## nanA – N-acetylneuraminate lyase, Staphylococcus aureus [Q2G160]

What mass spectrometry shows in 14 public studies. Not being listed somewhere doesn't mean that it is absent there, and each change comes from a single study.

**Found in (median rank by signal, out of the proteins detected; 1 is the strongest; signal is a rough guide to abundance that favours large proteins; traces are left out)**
cultured cells; rank 540 of 1400 (10 studies, middle half 440 to 690)

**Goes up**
stationary phase vs exponential phase [Staphylococcus aureus NCTC8325 cultures in Mueller-Hinton broth]: 2.6x (n=4)
pooled human serum (2 h) vs RPMI 1640 medium (2 h) [Staphylococcus aureus strain BPH2760 cultured cells]: 3.7x (n=6)
pooled human serum (2 h) vs RPMI 1640 medium (2 h) [Staphylococcus aureus strain BPH2819 cultured cells]: 2.7x (n=6)
monensin-resistant mutant 1 vs susceptible parent strain [Staphylococcus aureus USA300 JE2 strains grown in Mueller-Hinton broth]: 1.8x (n=2)
monensin-resistant mutant 2 vs susceptible parent strain [Staphylococcus aureus USA300 JE2 strains grown in Mueller-Hinton broth]: 2.6x (n=2)
monensin-resistant mutant 3 vs susceptible parent strain [Staphylococcus aureus USA300 JE2 strains grown in Mueller-Hinton broth]: 1.7x (n=2)
monensin-resistant mutant 4 vs susceptible parent strain [Staphylococcus aureus USA300 JE2 strains grown in Mueller-Hinton broth]: 1.5x (n=2)
6 h vs 3 h of growth [cells of Staphylococcus aureus USA300 LAC grown in TSB]: 36x (n=4)
16 h vs 3 h of growth [cells of Staphylococcus aureus USA300 LAC grown in TSB]: 31x (n=4)
growth in milk vs growth on BHI [Staphylococcus aureus JE2 (MRSA) cultures grown on agar]: 2x (n=5)
growth in milk vs growth on bovine serum [Staphylococcus aureus JE2 (MRSA) cultures grown on agar]: 2.2x (n=5)

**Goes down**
500 µM 2,2-dipyridyl (6 h) vs untreated [Staphylococcus aureus USA300 LAC wild-type cells grown in TSB]: 3x (n=3)
6 µM L15 (5 h) vs DMSO [Staphylococcus aureus USA300 Lac (JE2) cells]: 2.6x (n=4)